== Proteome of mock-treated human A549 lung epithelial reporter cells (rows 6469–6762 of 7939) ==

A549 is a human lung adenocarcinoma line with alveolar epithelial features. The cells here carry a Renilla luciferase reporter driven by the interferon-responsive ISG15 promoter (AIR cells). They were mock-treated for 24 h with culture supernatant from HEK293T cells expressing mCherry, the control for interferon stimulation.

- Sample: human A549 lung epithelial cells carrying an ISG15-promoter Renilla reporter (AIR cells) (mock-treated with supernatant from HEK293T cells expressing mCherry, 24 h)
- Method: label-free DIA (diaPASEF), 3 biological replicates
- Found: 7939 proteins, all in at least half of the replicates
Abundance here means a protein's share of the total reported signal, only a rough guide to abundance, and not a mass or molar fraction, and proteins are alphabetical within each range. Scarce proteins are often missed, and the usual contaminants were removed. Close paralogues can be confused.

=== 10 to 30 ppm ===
AADAT (Kynurenine/alpha-aminoadipate aminotransferase, mitochondrial) [Q8N5Z0]; ABHD6 (Monoacylglycerol lipase ABHD6) [Q9BV23]; ADAT3 (Probable inactive tRNA-specific adenosine deaminase-like protein 3) [Q96EY9]; ADGRG2 (Adhesion G-protein coupled receptor G2) [Q8IZP9]; AFAP1L2 (Actin filament-associated protein 1-like 2) [Q8N4X5]; AGAP3 (Arf-GAP with GTPase, ANK repeat and PH domain-containing protein 3) [Q96P47]; AGPAT3 (1-acyl-sn-glycerol-3-phosphate acyltransferase gamma) [Q9NRZ7]; AKAP8 (A-kinase anchor protein 8) [O43823].
ALG14 (UDP-N-acetylglucosamine transferase subunit ALG14) [Q96F25]; ALKBH1 (Nucleic acid dioxygenase ALKBH1) [Q13686]; ALKBH8 (tRNA (carboxymethyluridine(34)-5-O)-methyltransferase ALKBH8) [Q96BT7]; ALS2 (Alsin) [Q96Q42]; AMMECR1 (Nuclear protein AMMECR1) [Q9Y4X0]; ANKMY2 (Ankyrin repeat and MYND domain-containing protein 2) [Q8IV38]; ANKRD27 (Ankyrin repeat domain-containing protein 27) [Q96NW4]; ANKRD50 (Ankyrin repeat domain-containing protein 50) [Q9ULJ7].
AP3M2 (AP-3 complex subunit mu-2) [P53677]; APAF1 (Apoptotic protease-activating factor 1) [O14727]; ARHGEF10L (Rho guanine nucleotide exchange factor 10-like protein) [Q9HCE6]; ARHGEF3 (Rho guanine nucleotide exchange factor 3) [Q9NR81]; ARID4A (AT-rich interactive domain-containing protein 4A) [P29374]; ASAP2 (Arf-GAP with SH3 domain, ANK repeat and PH domain-containing protein 2) [O43150]; ASAP3 (Arf-GAP with SH3 domain, ANK repeat and PH domain-containing protein 3) [Q8TDY4]; ASB1 (Ankyrin repeat and SOCS box protein 1) [Q9Y576].
ASNSD1 (Asparagine synthetase domain-containing protein 1) [Q9NWL6]; ATAD2B (ATPase family AAA domain-containing protein 2B) [Q9ULI0]; ATG14 (Beclin 1-associated autophagy-related key regulator) [Q6ZNE5]; ATR (Serine/threonine-protein kinase ATR) [Q13535]; B3GNT3 (N-acetyllactosaminide beta-1,3-N-acetylglucosaminyltransferase 3) [Q9Y2A9]; BCAT1 (Branched-chain-amino-acid aminotransferase, cytosolic) [P54687]; BICRA (BRD4-interacting chromatin-remodeling complex-associated protein) [Q9NZM4]; BLM (RecQ-like DNA helicase BLM) [P54132].
BLZF1 (Golgin-45) [Q9H2G9]; BMPR2 (Bone morphogenetic protein receptor type-2) [Q13873]; BRAF (Serine/threonine-protein kinase B-raf) [P15056]; BRF1 (Transcription factor IIIB 90 kDa subunit) [Q92994]; BTF3L4 (Transcription factor BTF3 homolog 4) [Q96K17]; BUB1 (Mitotic checkpoint serine/threonine-protein kinase BUB1) [O43683]; BUB1B (Mitotic checkpoint serine/threonine-protein kinase BUB1 beta) [O60566]; C2CD2 (C2 domain-containing protein 2) [Q9Y426].
CA13 (Carbonic anhydrase 13) [Q8N1Q1]; CALB2 (Calretinin) [P22676]; CARD8 (Caspase recruitment domain-containing protein 8) [Q9Y2G2]; CARNMT1 (Carnosine N-methyltransferase) [Q8N4J0]; CCDC85C (Coiled-coil domain-containing protein 85C) [A6NKD9]; CCM2 (Cerebral cavernous malformations 2 protein) [Q9BSQ5]; CCNDBP1 (Cyclin-D1-binding protein 1) [O95273]; CCNL1 (Cyclin-L1) [Q9UK58].
CDAN1 (Codanin-1) [Q8IWY9]; CDC37L1 (Hsp90 co-chaperone Cdc37-like 1) [Q7L3B6]; CDK17 (Cyclin-dependent kinase 17) [Q00537]; CDK5RAP2 (CDK5 regulatory subunit-associated protein 2) [Q96SN8]; CEP131 (Centrosomal protein of 131 kDa) [Q9UPN4]; CEP43 (Centrosomal protein 43) [O95684]; CFAP418 (Cilia- and flagella-associated protein 418) [Q96NL8]; CHCHD2 (Coiled-coil-helix-coiled-coil-helix domain-containing protein 2) [Q9Y6H1].
CHD9 (Chromodomain-helicase-DNA-binding protein 9) [Q3L8U1]; CIBAR1 (CBY1-interacting BAR domain-containing protein 1) [A1XBS5]; CKS2 (Cyclin-dependent kinases regulatory subunit 2) [P33552]; CMC4 (Cx9C motif-containing protein 4) [P56277]; CNOT2 (CCR4-NOT transcription complex subunit 2) [Q9NZN8]; COL4A2 (Collagen alpha-2(IV) chain) [P08572]; COL6A1 (Collagen alpha-1(VI) chain) [P12109]; COX11 (Cytochrome c oxidase assembly protein COX11, mitochondrial) [Q9Y6N1].
CPAP (Centrosomal P4.1-associated protein) [Q9HC77]; CRAMP1 (Protein cramped-like) [Q96RY5]; CRYBG3 (Very large A-kinase anchor protein) [Q68DQ2]; CSTF2 (Cleavage stimulation factor subunit 2) [P33240]; CTBS (Di-N-acetylchitobiase) [Q01459]; CTDSPL2 (CTD small phosphatase-like protein 2) [Q05D32]; CWF19L2 (CWF19-like protein 2) [Q2TBE0]; CYTH1 (Cytohesin-1) [Q15438].
DCAF12 (DDB1- and CUL4-associated factor 12) [Q5T6F0]; DCP1B (mRNA-decapping enzyme 1B) [Q8IZD4]; DENND6A (Protein DENND6A) [Q8IWF6]; DHDDS (Dehydrodolichyl diphosphate synthase complex subunit DHDDS) [Q86SQ9]; DMAC2 (Distal membrane-arm assembly complex protein 2) [Q9NW81]; DMXL1 (DmX-like protein 1) [Q9Y485]; DOLK (Dolichol kinase) [Q9UPQ8]; DPYSL4 (Dihydropyrimidinase-related protein 4) [O14531].
DUSP9 (Dual specificity protein phosphatase 9) [Q99956]; EDRF1 (Erythroid differentiation-related factor 1) [Q3B7T1]; EGFL7 (Epidermal growth factor-like protein 7) [Q9UHF1]; EIF4E3 (Eukaryotic translation initiation factor 4E type 3) [Q8N5X7]; ELF2 (ETS-related transcription factor Elf-2) [Q15723]; ELL (RNA polymerase II elongation factor ELL) [P55199]; ENTR1 (Endosome-associated-trafficking regulator 1) [Q96C92]; EPC1 (Enhancer of polycomb homolog 1) [Q9H2F5].
ERI3 (ERI1 exoribonuclease 3) [O43414]; EVL (Ena/VASP-like protein) [Q9UI08]; FAM111B (Serine protease FAM111B) [Q6SJ93]; FAM13A (Protein FAM13A) [O94988]; FANCL (E3 ubiquitin-protein ligase FANCL) [Q9NW38]; FARP2 (FERM, ARHGEF and pleckstrin domain-containing protein 2) [O94887]; FAS (Tumor necrosis factor receptor superfamily member 6) [P25445]; FASTKD3 (FAST kinase domain-containing protein 3, mitochondrial) [Q14CZ7].
FBXO11 (F-box only protein 11) [Q86XK2]; FERRY3 (Ferry endosomal RAB5 effector complex subunit 3) [Q9NQ89]; FOXP1 (Forkhead box protein P1) [Q9H334]; FRAS1 (Extracellular matrix organizing protein FRAS1) [Q86XX4]; GCAT (2-amino-3-ketobutyrate coenzyme A ligase, mitochondrial) [O75600]; GIT2 (ARF GTPase-activating protein GIT2) [Q14161]; GMNN (Geminin) [O75496]; GPR107 (Protein GPR107) [Q5VW38].
GRB14 (Growth factor receptor-bound protein 14) [Q14449]; HOOK1 (Protein Hook homolog 1) [Q9UJC3]; HROB (Homologous recombination OB-fold protein) [Q8N3J3]; IDUA (Alpha-L-iduronidase) [P35475]; IFT172 (Intraflagellar transport protein 172 homolog) [Q9UG01]; INTS8 (Integrator complex subunit 8) [Q75QN2]; ITGA1 (Integrin alpha-1) [P56199]; ITPR1 (Inositol 1,4,5-trisphosphate-gated calcium channel ITPR1) [Q14643].
KBTBD4 (Kelch repeat and BTB domain-containing protein 4) [Q9NVX7]; KCNN4 (Intermediate conductance calcium-activated potassium channel protein 4) [O15554]; KCTD10 (BTB/POZ domain-containing adapter for CUL3-mediated RhoA degradation protein 3) [Q9H3F6]; KDM3A (Lysine-specific demethylase 3A) [Q9Y4C1]; KDM4C (Lysine-specific demethylase 4C) [Q9H3R0]; KEAP1 (Kelch-like ECH-associated protein 1) [Q14145]; KIAA0319L (Dyslexia-associated protein KIAA0319-like protein) [Q8IZA0]; KIF1B (Kinesin-like protein KIF1B) [O60333].
KLF4 (Krueppel-like factor 4) [O43474]; KLHL11 (Kelch-like protein 11) [Q9NVR0]; KLHL5 (Kelch-like protein 5) [Q96PQ7]; LCOR (Ligand-dependent corepressor) [Q96JN0]; LIG4 (DNA ligase 4) [P49917]; LIN28B (Protein lin-28 homolog B) [Q6ZN17]; LIN54 (Protein lin-54 homolog) [Q6MZP7]; LRRC8E (Volume-regulated anion channel subunit LRRC8E) [Q6NSJ5].
LYPLA2 (Acyl-protein thioesterase 2) [O95372]; MAEA (E3 ubiquitin-protein transferase MAEA) [Q7L5Y9]; MAGED4 (Melanoma-associated antigen D4) [Q96JG8]; MANEA (Glycoprotein endo-alpha-1,2-mannosidase) [Q5SRI9]; MAP1A (Microtubule-associated protein 1A) [P78559]; MAP4K2 (Mitogen-activated protein kinase kinase kinase kinase 2) [Q12851]; MAP7D3 (MAP7 domain-containing protein 3) [Q8IWC1]; MAPK12 (Mitogen-activated protein kinase 12) [P53778].
MATN2 (Matrilin-2) [O00339]; MBTPS1 (Membrane-bound transcription factor site-1 protease) [Q14703]; MCAM (Cell surface glycoprotein MUC18) [P43121]; MCM9 (DNA helicase MCM9) [Q9NXL9]; MED23 (Mediator of RNA polymerase II transcription subunit 23) [Q9ULK4]; MED6 (Mediator of RNA polymerase II transcription subunit 6) [O75586]; METTL18 (Histidine protein methyltransferase 1 homolog) [O95568]; METTL2B (tRNA N(3)-cytidine methyltransferase METTL2B) [Q6P1Q9].
MGAT4B (Alpha-1,3-mannosyl-glycoprotein 4-beta-N-acetylglucosaminyltransferase B) [Q9UQ53]; MIGA1 (Mitoguardin 1) [Q8NAN2]; MINDY4 (Probable ubiquitin carboxyl-terminal hydrolase MINDY-4) [Q4G0A6]; MINK1 (Misshapen-like kinase 1) [Q8N4C8]; MIS18BP1 (Mis18-binding protein 1) [Q6P0N0]; MKNK1 (MAP kinase-interacting serine/threonine-protein kinase 1) [Q9BUB5]; MMAA (Methylmalonic aciduria type A protein, mitochondrial) [Q8IVH4]; MMS22L (Protein MMS22-like) [Q6ZRQ5].
MPP1 (55 kDa erythrocyte membrane protein) [Q00013]; MRNIP (MRN complex-interacting protein) [Q6NTE8]; MSANTD2 (Myb/SANT-like DNA-binding domain-containing protein 2) [Q6P1R3]; MSRB2 (Methionine-R-sulfoxide reductase B2, mitochondrial) [Q9Y3D2]; MTARC1 (Mitochondrial amidoxime-reducing component 1) [Q5VT66]; MTG2 (Mitochondrial ribosome-associated GTPase 2) [Q9H4K7]; MTIF3 (Translation initiation factor IF-3, mitochondrial) [Q9H2K0]; NAA38 (N-alpha-acetyltransferase 38, NatC auxiliary subunit) [Q9BRA0].
NAPEPLD (N-acyl-phosphatidylethanolamine-hydrolyzing phospholipase D) [Q6IQ20]; NCS1 (Neuronal calcium sensor 1) [P62166]; NDFIP2 (NEDD4 family-interacting protein 2) [Q9NV92]; NDUFAF1 (Complex I intermediate-associated protein 30, mitochondrial) [Q9Y375]; NECAB2 (N-terminal EF-hand calcium-binding protein 2) [Q7Z6G3]; NEIL2 (Endonuclease 8-like 2) [Q969S2]; NFKBIA (NF-kappa-B inhibitor alpha) [P25963]; NFKBIL1 (NF-kappa-B inhibitor-like protein 1) [Q9UBC1].
NHLRC3 (NHL repeat-containing protein 3) [Q5JS37]; NISCH (Nischarin) [Q9Y2I1]; NSRP1 (Nuclear speckle splicing regulatory protein 1) [Q9H0G5]; NUS1 (Dehydrodolichyl diphosphate synthase complex subunit NUS1) [Q96E22]; OSGIN1 (Oxidative stress-induced growth inhibitor 1) [Q9UJX0]; PALD1 (Paladin) [Q9ULE6]; PARP16 (Protein mono-ADP-ribosyltransferase PARP16) [Q8N5Y8]; PCNX1 (Pecanex-like protein 1) [Q96RV3].
PDE5A (cGMP-specific 3',5'-cyclic phosphodiesterase) [O76074]; PEX1 (Peroxisomal ATPase PEX1) [O43933]; PHF1 (PHD finger protein 1) [O43189]; PHF19 (PHD finger protein 19) [Q5T6S3]; PHF2 (Lysine-specific demethylase PHF2) [O75151]; PHLDA1 (Pleckstrin homology-like domain family A member 1) [Q8WV24]; PJA1 (E3 ubiquitin-protein ligase Praja-1) [Q8NG27]; PLCB4 (1-phosphatidylinositol 4,5-bisphosphate phosphodiesterase beta-4) [Q15147].
PLEKHH3 (Pleckstrin homology domain-containing family H member 3) [Q7Z736]; PLPP2 (Phospholipid phosphatase 2) [O43688]; POT1 (Protection of telomeres protein 1) [Q9NUX5]; PRAG1 (Inactive tyrosine-protein kinase PRAG1) [Q86YV5]; PRKD2 (Serine/threonine-protein kinase D2) [Q9BZL6]; PRR12 (Proline-rich protein 12) [Q9ULL5]; PRR14L (Protein PRR14L) [Q5THK1]; PTPN9 (Tyrosine-protein phosphatase non-receptor type 9) [P43378].
PYROXD1 (Pyridine nucleotide-disulfide oxidoreductase domain-containing protein 1) [Q8WU10]; R3HCC1L (Coiled-coil domain-containing protein R3HCC1L) [Q7Z5L2]; RAP1GAP2 (Rap1 GTPase-activating protein 2) [Q684P5]; RASAL2 (Ras GTPase-activating protein nGAP) [Q9UJF2]; RAVER2 (Ribonucleoprotein PTB-binding 2) [Q9HCJ3]; REX1BD (Required for excision 1-B domain-containing protein) [Q96EN9]; RIN3 (Ras and Rab interactor 3) [Q8TB24]; RIPOR1 (Rho family-interacting cell polarization regulator 1) [Q6ZS17].
RIT1 (GTP-binding protein Rit1) [Q92963]; RNASE4 (Ribonuclease 4) [P34096]; RNF149 (E3 ubiquitin-protein ligase RNF149) [Q8NC42]; RNF216 (E3 ubiquitin-protein ligase RNF216) [Q9NWF9]; RSBN1L (Lysine-specific demethylase RSBN1L) [Q6PCB5]; SACS (Sacsin) [Q9NZJ4]; SEC61A1 (Protein transport protein Sec61 subunit alpha isoform 1) [P61619]; SEMA4D (Semaphorin-4D) [Q92854].
SETDB1 (Histone-lysine N-methyltransferase SETDB1) [Q15047]; SGCE (Epsilon-sarcoglycan) [O43556]; SH3PXD2A (SH3 and PX domain-containing protein 2A) [Q5TCZ1]; SHKBP1 (SH3KBP1-binding protein 1) [Q8TBC3]; SIRT5 (NAD-dependent protein deacylase sirtuin-5, mitochondrial) [Q9NXA8]; SLC25A21 (Mitochondrial 2-oxodicarboxylate carrier) [Q9BQT8]; SLC31A1 (High affinity copper uptake protein 1) [O15431]; SLC35E1 (Solute carrier family 35 member E1) [Q96K37].
SMCR8 (Guanine nucleotide exchange protein SMCR8) [Q8TEV9]; SMG5 (Nonsense-mediated mRNA decay factor SMG5) [Q9UPR3]; SNAPC2 (snRNA-activating protein complex subunit 2) [Q13487]; SNAPC4 (snRNA-activating protein complex subunit 4) [Q5SXM2]; SNRK (SNF-related serine/threonine-protein kinase) [Q9NRH2]; SNX19 (Sorting nexin-19) [Q92543]; SP100 (Nuclear autoantigen Sp-100) [P23497]; SPECC1L (Cytospin-A) [Q69YQ0].
SPICE1 (Spindle and centriole-associated protein 1) [Q8N0Z3]; SPTB (Spectrin beta chain, erythrocytic) [P11277]; SRCIN1 (SRC kinase signaling inhibitor 1) [Q9C0H9]; ST6GALNAC4 (Alpha-N-acetyl-neuraminyl-2,3-beta-galactosyl-1,3-N-acetyl-galactosaminide alpha-2,6-sialyltransferase) [Q9H4F1]; STAT5A (Signal transducer and activator of transcription 5A) [P42229]; STK11IP (Serine/threonine-protein kinase 11-interacting protein) [Q8N1F8]; STK17B (Serine/threonine-protein kinase 17B) [O94768]; STRIP2 (Striatin-interacting protein 2) [Q9ULQ0].
SYTL2 (Synaptotagmin-like protein 2) [Q9HCH5]; TAF5L (TAF5-like RNA polymerase II p300/CBP-associated factor-associated factor 65 kDa subunit 5L) [O75529]; TANC2 (Protein TANC2) [Q9HCD6]; TASOR2 (Protein TASOR 2) [Q5VWN6]; TBC1D2 (TBC1 domain family member 2A) [Q9BYX2]; TDRD3 (Tudor domain-containing protein 3) [Q9H7E2]; TENT2 (Poly(A) RNA polymerase GLD2) [Q6PIY7]; TFE3 (Transcription factor E3) [P19532].
TLE5 (TLE family member 5) [Q08117]; TMEM126B (Complex I assembly factor TMEM126B, mitochondrial) [Q8IUX1]; TMEM131 (Transmembrane protein 131) [Q92545]; TMEM161A (Transmembrane protein 161A) [Q9NX61]; TMEM201 (Transmembrane protein 201) [Q5SNT2]; TNKS2 (Poly [ADP-ribose] polymerase tankyrase-2) [Q9H2K2]; TOGARAM1 (TOG array regulator of axonemal microtubules protein 1) [Q9Y4F4]; TOMM7 (Mitochondrial import receptor subunit TOM7 homolog) [Q9P0U1].
TOR2A (Torsin-2A) [Q5JU69]; TPRKB (EKC/KEOPS complex subunit TPRKB) [Q9Y3C4]; TRAPPC2 (Trafficking protein particle complex subunit 2) [P0DI81]; TRAPPC9 (Trafficking protein particle complex subunit 9) [Q96Q05]; TRIM21 (E3 ubiquitin-protein ligase TRIM21) [P19474]; TRIM9 (E3 ubiquitin-protein ligase TRIM9) [Q9C026]; TRMT61B (tRNA (adenine(58)-N(1))-methyltransferase, mitochondrial) [Q9BVS5]; TSC22D2 (TSC22 domain family protein 2) [O75157].
TTC7B (Tetratricopeptide repeat protein 7B) [Q86TV6]; UBE2G2 (Ubiquitin-conjugating enzyme E2 G2) [P60604]; UBE3B (Ubiquitin-protein ligase E3B) [Q7Z3V4]; UBQLN2 (Ubiquilin-2) [Q9UHD9]; UBTD1 (Ubiquitin domain-containing protein 1) [Q9HAC8]; UBXN8 (UBX domain-containing protein 8) [O00124]; UCKL1 (Uridine-cytidine kinase-like 1) [Q9NWZ5]; UGGT2 (UDP-glucose:glycoprotein glucosyltransferase 2) [Q9NYU1].
USP6NL (USP6 N-terminal-like protein) [Q92738]; UTP23 (rRNA-processing protein UTP23 homolog) [Q9BRU9]; UVRAG (UV radiation resistance-associated gene protein) [Q9P2Y5]; UXS1 (UDP-glucuronic acid decarboxylase 1) [Q8NBZ7]; WDR19 (WD repeat-containing protein 19) [Q8NEZ3]; WDR76 (WD repeat-containing protein 76) [Q9H967]; WEE1 (Wee1-like protein kinase) [P30291]; WHR1 (Winged helix repair factor 1) [P49842].
WIZ (Protein Wiz) [O95785]; XYLT2 (Xylosyltransferase 2) [Q9H1B5]; Y-FGCZCont00358; YAE1 (Protein YAE1 homolog) [Q9NRH1]; YY1 (Transcriptional repressor protein YY1) [P25490]; ZBTB1 (Zinc finger and BTB domain-containing protein 1) [Q9Y2K1]; ZC3H7A (Zinc finger CCCH domain-containing protein 7A) [Q8IWR0]; ZC3H8 (Zinc finger CCCH domain-containing protein 8) [Q8N5P1].
ZCCHC4 (rRNA N(6)-adenosine-methyltransferase ZCCHC4) [Q9H5U6]; ZER1 (Protein zer-1 homolog) [Q7Z7L7]; ZFP1 (Zinc finger protein 1 homolog) [Q6P2D0]; ZFP36L1 (mRNA decay activator protein ZFP36L1) [Q07352]; ZFYVE19 (Abscission/NoCut checkpoint regulator) [Q96K21]; ZHX2 (Zinc fingers and homeoboxes protein 2) [Q9Y6X8]; ZNF185 (Zinc finger protein 185) [O15231]; ZNF324 (Zinc finger protein 324A) [O75467].
ZNF462 (Zinc finger protein 462) [Q96JM2]; ZNF629 (Zinc finger protein 629) [Q9UEG4]; ZNF644 (Zinc finger protein 644) [Q9H582]; ZNF770 (Zinc finger protein 770) [Q6IQ21]; ZNF865 (Zinc finger protein 865) [P0CJ78]; ZNFX1 (NFX1-type zinc finger-containing protein 1) [Q9P2E3].